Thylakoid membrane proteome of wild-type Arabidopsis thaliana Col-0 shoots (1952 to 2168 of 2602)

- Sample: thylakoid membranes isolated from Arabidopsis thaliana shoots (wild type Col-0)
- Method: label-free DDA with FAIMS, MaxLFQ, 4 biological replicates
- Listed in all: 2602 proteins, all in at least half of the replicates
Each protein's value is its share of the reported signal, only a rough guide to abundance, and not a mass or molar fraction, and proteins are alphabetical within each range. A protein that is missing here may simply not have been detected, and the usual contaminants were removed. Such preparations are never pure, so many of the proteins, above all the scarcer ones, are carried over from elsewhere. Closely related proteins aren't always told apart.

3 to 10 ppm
ABCB29 (ABC transporter B family member 29, chloroplastic): usual location: plastid and chloroplast; ACBP4 (Acyl-CoA-binding domain-containing protein 4): usual location: cytoplasm; ACX3 (Acyl-coenzyme A oxidase 3, peroxisomal): usual location: peroxisome; ADT2 (Arogenate dehydratase/prephenate dehydratase 2, chloroplastic): usual location: plastid and chloroplast; AGT2 (Alanine--glyoxylate aminotransferase 2 homolog 1, mitochondrial): usual location: mitochondrion; AHA2 (ATPase 2, plasma membrane-type): usual location: cell membrane; APG3 (Peptide chain release factor APG3, chloroplastic): usual location: plastid and chloroplast; ARP7 (Actin-related protein 7): usual location: nucleus and cytoplasm; ASA1 (Anthranilate synthase alpha subunit 1, chloroplastic): usual location: plastid and chloroplast; At1g08530 (unknown protein); At1g09740 (Adenine nucleotide alpha hydrolases-like superfamily protein); At1g16560 (Per1-like family protein); AT1G19140.1 (FUNCTIONS IN: molecular_function unknown); At1g21630 (Calcium-binding EF hand family protein); At1g32160 (Protein of unknown function (DUF760)); At1g33170 (Probable methyltransferase PMT18): usual location: endoplasmic reticulum; At1g54220 (Dihydrolipoyllysine-residue acetyltransferase component 3 of pyruvate dehydrogenase complex, mitochondrial): usual location: mitochondrion; AT1G65540.1 (LETM1-like protein); At1g66430 (Probable fructokinase-6, chloroplastic): usual location: plastid and chloroplast; At1g69460 (Transmembrane emp24 domain-containing protein p24delta10): usual location: endoplasmic reticulum and Golgi; AT1G70480.1 (Domain of unknown function (DUF220)); At1g70820 (phosphoglucomutase, putative / glucose phosphomutase, putative).
At1g72480 (Lung seven transmembrane receptor family protein); At1g80270 (Pentatricopeptide repeat-containing protein At1g80270, mitochondrial): usual location: mitochondrion; At2g02050 (NADH dehydrogenase [ubiquinone] 1 beta subcomplex subunit 7): usual location: mitochondrion; At2g16460 (Protein of unknown function (DUF1640)); At2g19490 (DNA repair protein recA homolog 3, mitochondrial): usual location: mitochondrion; At2g23390 (Uncharacterized protein); At2g33845 (Nucleic acid-binding, OB-fold-like protein); At2g34560 (P-loop containing nucleoside triphosphate hydrolases superfamily protein); At2g35010 (Thioredoxin O1, mitochondrial): usual location: mitochondrion; At2g40290 (Eukaryotic translation initiation factor 2 subunit alpha homolog); At2g40800 (unknown protein); At3g02420 (unknown protein); At3g07670 (Rubisco methyltransferase family protein); At3g08943 (ARM repeat superfamily protein); At3g13160 (Small ribosomal subunit protein mS79 (rPPR3b)): usual location: mitochondrion; At3g21540 (transducin family protein / WD-40 repeat family protein); At3g22520 (unknown protein); At3g27570 (Sucrase/ferredoxin-like family protein); AT3G50590.1 (Transducin/WD40 repeat-like superfamily protein); At3g59020 (Importin beta-like SAD2 homolog): usual location: cytoplasm and nucleus; At4g01400 (Pentatricopeptide repeat-containing protein At4g01400, mitochondrial): usual location: mitochondrion; At4g04940 (transducin family protein / WD-40 repeat family protein).
At4g10480 (Nascent polypeptide-associated complex subunit alpha-like protein 4); At4g24810 (Protein kinase superfamily protein); At4g32900 (Peptidyl-tRNA hydrolase II (PTH2) family protein); At4g36210 (Protein of unknown function (DUF726)); At4g38550 (Arabidopsis phospholipase-like protein (PEARLI 4) family); At5g07900 (Mitochondrial transcription termination factor family protein); AT5G08450.1; At5g14170 (SWI/SNF complex component SNF12 homolog): usual location: nucleus; At5g23920 (unknown protein); AT5G41120.1 (Esterase/lipase/thioesterase family protein); At5g52410 (INVOLVED IN: biological_process unknown); At5g64400 ((thale cress) hypothetical protein); AT5G64420.1 (DNA polymerase V family); At5g64460 (Phosphoglycerate mutase-like protein 1); At5g65685 (UDP-Glycosyltransferase superfamily protein); At5g67630 (P-loop containing nucleoside triphosphate hydrolases superfamily protein); BCE2 (Lipoamide acyltransferase component of branched-chain alpha-keto acid dehydrogenase complex, mitochondrial): usual location: mitochondrion; BHLH3 (Transcription factor bHLH3): usual location: nucleus; BPG2 (GTP-binding protein BRASSINAZOLE INSENSITIVE PALE GREEN 2, chloroplastic): usual location: plastid and chloroplast; BRO1 (Vacuolar-sorting protein BRO1): usual location: cytoplasm and late endosome; CAMTA5 (Calmodulin-binding transcription activator 5): usual location: nucleus; CAX1 (Vacuolar cation/proton exchanger 1): usual location: vacuole.
CB5-A (Cytochrome b5 isoform A): usual location: plastid and chloroplast; CBP60B (Calmodulin-binding protein 60 B): usual location: nucleus; CCT2 (T-complex protein 1 subunit beta): usual location: cytoplasm; CCT8 (T-complex protein 1 subunit theta): usual location: cytoplasm; CICDH (Cytosolic isocitrate dehydrogenase [NADP]): usual location: cytoplasm and cytosol; CKA4 (Casein kinase II subunit alpha-4, chloroplastic): usual location: plastid and chloroplast; CLASP (CLIP-associated protein): usual location: cytoplasm and cytoskeleton; CLO (110 kDa U5 small nuclear ribonucleoprotein component CLO): usual location: nucleus; CLPX1 (CLP protease regulatory subunit CLPX1, mitochondrial): usual location: mitochondrion; COIL (Coilin): usual location: nucleus and cajal body; CPK11 (Calcium-dependent protein kinase 11): usual location: cytoplasm and nucleus; CRT3 (Calreticulin-3): usual location: endoplasmic reticulum; CSI1 (Protein CELLULOSE SYNTHASE INTERACTIVE 1): usual location: cell membrane and Golgi; CYP18-4 (Peptidyl-prolyl cis-trans isomerase CYP18-4): usual location: cytoplasm; CYP706A6 (cytochrome P450, family 706, subfamily A, polypeptide 6); CYP71B28 (Cytochrome P450 71B28): usual location: membrane; CYP71B6 (Cytochrome P450 71B6): usual location: membrane; CYP83A1 (Cytochrome P450 83A1): usual location: endoplasmic reticulum; DAAT (D-amino-acid transaminase, chloroplastic): usual location: plastid and chloroplast; DHAR1 (Glutathione S-transferase DHAR1, mitochondrial): usual location: mitochondrion and cytoplasm; DHNAT1 (1,4-dihydroxy-2-naphthoyl-CoA thioesterase 1): usual location: peroxisome; DPE2 (4-alpha-glucanotransferase DPE2): usual location: cytoplasm and cytosol.
DTX46 (Protein DETOXIFICATION 46, chloroplastic): usual location: plastid and chloroplast; EIF2B (Eukaryotic translation initiation factor 2 subunit beta): usual location: cytoplasm and cytosol; EMB1796 (Pentatricopeptide repeat-containing protein At3g49240, mitochondrial): usual location: mitochondrion; emb2738 (GTP-binding family protein); EMB2765 (P-loop containing nucleoside triphosphate hydrolases superfamily protein); EXO84B (Exocyst complex component EXO84B): usual location: cytoplasm and cytosol; FAAH (Fatty acid amide hydrolase): usual location: endoplasmic reticulum and cell membrane; FAD4 (Fatty acid desaturase 4, chloroplastic): usual location: plastid and chloroplast; FDH (3-ketoacyl-CoA synthase 10): usual location: endoplasmic reticulum; FIP1 (GEM-like protein 1); FKBP53 (Peptidyl-prolyl cis-trans isomerase FKBP53): usual location: nucleus; FQR1 (NAD(P)H dehydrogenase (quinone) FQR1): usual location: cell membrane; FREE1 (Protein FREE1): usual location: cytoplasm and prevacuolar compartment membrane; FTSH9 (ATP-dependent zinc metalloprotease FTSH 9, chloroplastic): usual location: plastid and chloroplast; GAE6 (UDP-glucuronate 4-epimerase 6): usual location: Golgi; GAUT4 (Probable galacturonosyltransferase 4): usual location: Golgi; GET3D (ATPase GET3D, chloroplastic): usual location: plastid and chloroplast; GFA2 (Chaperone protein dnaJ GFA2, mitochondrial): usual location: mitochondrion; GLX2-4 (Probable hydroxyacylglutathione hydrolase 2, chloroplastic): usual location: plastid and chloroplast; GOS12 (Golgi SNAP receptor complex member 1-2): usual location: Golgi and endoplasmic reticulum; HCF152 (Pentatricopeptide repeat-containing protein At3g09650, chloroplastic): usual location: plastid and chloroplast; HIR4 (Hypersensitive-induced response protein 4): usual location: cell membrane.
HO1 (Heme oxygenase 1, chloroplastic): usual location: plastid and chloroplast; HSP70-17 (Heat shock 70 kDa protein 17): usual location: endoplasmic reticulum; JMJ30 (Lysine-specific demethylase JMJ30): usual location: nucleus and cytoplasm; KNAT4 (Homeobox protein knotted-1-like 4): usual location: nucleus; LEA14 (Probable desiccation-related protein LEA14); LON1 (Lon protease homolog 1, mitochondrial): usual location: mitochondrion; MSI1 (Histone-binding protein MSI1): usual location: nucleus; NFYC9 (Nuclear transcription factor Y subunit C-9): usual location: nucleus; NIA2 (Nitrate reductase [NADH] 2); NIFU4 (NifU-like protein 4, mitochondrial): usual location: mitochondrion; NUP1 (Nuclear pore complex protein NUP1): usual location: nucleus and nuclear pore complex; NUP160 (Nuclear pore complex protein NUP160): usual location: nucleus and nuclear pore complex; NUP93A (Nuclear pore complex protein NUP93A): usual location: nucleus and nuclear pore complex; OEP24A (Outer envelope pore protein 24A, chloroplastic): usual location: plastid and etioplast membrane; OOP (Organellar oligopeptidase A, chloroplastic/mitochondrial): usual location: mitochondrion and plastid; OST1A (Dolichyl-diphosphooligosaccharide--protein glycosyltransferase subunit 1A): usual location: endoplasmic reticulum; PDIL1-2 (Protein disulfide isomerase-like 1-2): usual location: endoplasmic reticulum; PDS5C (Sister chromatid cohesion protein PDS5 homolog C): usual location: nucleus; PER12 (Peroxidase 12): usual location: secreted and vacuole; PGMP (Phosphoglucomutase, chloroplastic): usual location: plastid and chloroplast; PGPP1 (Phosphatidylglycerophosphate phosphatase 1, chloroplastic/mitochondrial): usual location: plastid and chloroplast; PHOT1 (Phototropin-1): usual location: cell membrane and cytoplasm.
PP2AA3 (Serine/threonine-protein phosphatase 2A 65 kDa regulatory subunit A gamma isoform): usual location: cytoplasm and cytosol; PPC2 (Phosphoenolpyruvate carboxylase 2): usual location: cytoplasm; PPC4-2 (Probable protein phosphatase 2C 21); PRFB1 (Peptide chain release factor PrfB1, chloroplastic): usual location: plastid and chloroplast; PRP19B (Pre-mRNA-processing factor 19 homolog 2): usual location: nucleus; PUR7 (Phosphoribosylaminoimidazole-succinocarboxamide synthase, chloroplastic): usual location: plastid and chloroplast; PURA1 (Transcription factor Pur-alpha 1): usual location: nucleus; PWP2 (Periodic tryptophan protein 2): usual location: nucleus and nucleolus; QPT (Nicotinate-nucleotide pyrophosphorylase [carboxylating], chloroplastic): usual location: plastid and chloroplast; RABD1 (Ras-related protein RABD1): usual location: Golgi; RBCX2 (Chaperonin-like RbcX protein 2, chloroplastic): usual location: plastid and chloroplast; RGP2 (UDP-arabinopyranose mutase 2): usual location: cytoplasm and cytosol; RH6 (DEAD-box ATP-dependent RNA helicase 6): usual location: cytoplasm and p-body; RIN1 (RuvB-like protein 1): usual location: nucleus; RPN11 (26S proteasome non-ATPase regulatory subunit 14 homolog); RPN1A (26S proteasome non-ATPase regulatory subunit 2 homolog A): usual location: nucleus and cytoplasm; RPN2A (26S proteasome non-ATPase regulatory subunit 1 homolog A); RPS26C (Small ribosomal subunit protein eS26x); RPT5A (26S proteasome regulatory subunit 6A homolog A): usual location: cytoplasm and nucleus; RRA3 (Arabinosyltransferase RRA3): usual location: Golgi; RRF (Ribosome-recycling factor, chloroplastic): usual location: plastid and chloroplast; SBE2.2 (1,4-alpha-glucan-branching enzyme 2-2, chloroplastic/amyloplastic): usual location: plastid and chloroplast.
SEC3A (Exocyst complex component SEC3A): usual location: cytoplasm and cytosol; SEOA (Protein SIEVE ELEMENT OCCLUSION A); SRC2 (Protein SRC2 homolog): usual location: endoplasmic reticulum and protein storage vacuole membrane; SS2 (Starch synthase 2, chloroplastic/amyloplastic): usual location: plastid and chloroplast; STT3A (Dolichyl-diphosphooligosaccharide--protein glycosyltransferase subunit STT3A): usual location: endoplasmic reticulum; SUN2 (SUN domain-containing protein 2): usual location: nucleus and cytoplasm; SWA1 (Protein SLOW WALKER 1): usual location: nucleus and nucleolus; SYP51 (Syntaxin-51): usual location: Golgi and prevacuolar compartment membrane; THIC (Phosphomethylpyrimidine synthase, chloroplastic): usual location: plastid and chloroplast; TIC32 (Short-chain dehydrogenase TIC 32, chloroplastic): usual location: plastid and chloroplast; TIF3D1 (Eukaryotic translation initiation factor 3 subunit D): usual location: cytoplasm; TIF3K1 (Eukaryotic translation initiation factor 3 subunit K): usual location: cytoplasm; TIM23-2 (Mitochondrial import inner membrane translocase subunit TIM23-2): usual location: mitochondrion; TIM8 (Mitochondrial import inner membrane translocase subunit TIM8): usual location: mitochondrion; TOC132 (Translocase of chloroplast 132, chloroplastic): usual location: plastid and chloroplast; TPR3 (Tetratricopeptide repeat (TPR)-like superfamily protein); TS2 (Threonine synthase 2, chloroplastic): usual location: plastid and chloroplast; TUBB8 (Tubulin beta-8 chain): usual location: cytoplasm and cytoskeleton; UBP12 (Ubiquitin C-terminal hydrolase 12); UBP6 (Ubiquitin carboxyl-terminal hydrolase 6); UGP2 (UTP--glucose-1-phosphate uridylyltransferase 2): usual location: cytoplasm; UROS (Uroporphyrinogen-III synthase, chloroplastic): usual location: plastid and chloroplast.
VAMP711 (Vesicle-associated membrane protein 711): usual location: vacuole and prevacuolar compartment membrane; VIP1 (Inositol hexakisphosphate and diphosphoinositol-pentakisphosphate kinase VIP1): usual location: cytoplasm and cytosol; VPS20.1 (Vacuolar protein sorting-associated protein 20 homolog 1): usual location: endosome; VPS29 (Vacuolar protein sorting-associated protein 29): usual location: cytoplasm and endosome membrane; WLIN2A (LIM domain-containing protein WLIM2a): usual location: cytoplasm and cytoskeleton; WPP2 (WPP domain-containing protein 2): usual location: nucleus and cytoplasm; XXT2 (Xyloglucan 6-xylosyltransferase 2): usual location: Golgi.

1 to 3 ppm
ACLB-1 (ATP-citrate synthase beta chain protein 1): usual location: cytoplasm and cytosol; ADH2 (Alcohol dehydrogenase class-3): usual location: cytoplasm; AKHSDH1 (Bifunctional aspartokinase/homoserine dehydrogenase 1, chloroplastic): usual location: plastid and chloroplast; APUM24 (Pumilio homolog 24): usual location: nucleus and nucleolus; ASIL1 (Trihelix transcription factor ASIL1): usual location: nucleus; At1g02080 (transcription regulators); At1g04420 (NAD(P)-linked oxidoreductase superfamily protein); At1g04850 (ubiquitin-associated (UBA)/TS-N domain-containing protein); At1g70730 (Probable phosphoglucomutase, cytoplasmic 2): usual location: cytoplasm; At3g45190 (SIT4 phosphatase-associated family protein); At3g51050 (FG-GAP repeat-containing protein); AT3G52500.1 (Eukaryotic aspartyl protease family protein); At5g22580 (Stress-response A/B barrel domain-containing protein At5g22580); COG1 (Conserved oligomeric Golgi complex subunit 1): usual location: Golgi; CYP18-3 (Peptidyl-prolyl cis-trans isomerase CYP18-3): usual location: cytoplasm; GMII (Alpha-mannosidase 2): usual location: Golgi; GT-2 (Trihelix transcription factor GT-2): usual location: nucleus; IBR3 (Probable acyl-CoA dehydrogenase IBR3): usual location: peroxisome; MSSP1 (Monosaccharide-sensing protein 1): usual location: vacuole.
NCA1 (Protein NCA1): usual location: cytoplasm and nucleus; NHL3 (NDR1/HIN1-like protein 3): usual location: cell membrane; NSF (Vesicle-fusing ATPase): usual location: cytoplasm; P4H2 (Prolyl 4-hydroxylase 2): usual location: endoplasmic reticulum and Golgi; RAE1 (Protein RAE1): usual location: nucleus and nuclear pore complex; RIBA2 (Monofunctional riboflavin biosynthesis protein RIBA 2, chloroplastic): usual location: plastid and chloroplast; RPL36AA (Large ribosomal subunit protein eL42z/eL42y); SBT3.13 (Subtilisin-like protease SBT3.13): usual location: secreted; SH3P2 (SH3 domain-containing protein 2): usual location: cytoplasm and cytoplasmic vesicle; STL2P (SEC12-like protein 2): usual location: endoplasmic reticulum and Golgi; TRS130 (Trafficking protein particle complex II-specific subunit 130 homolog): usual location: Golgi and early endosome; TTL (Uric acid degradation bifunctional protein TTL): usual location: cell membrane and peroxisome; VPS11 (Vacuolar protein-sorting-associated protein 11 homolog): usual location: vacuole and prevacuolar compartment membrane; XTH7 (Probable xyloglucan endotransglucosylase/hydrolase protein 7): usual location: secreted and cell wall; XYLA (Xylose isomerase).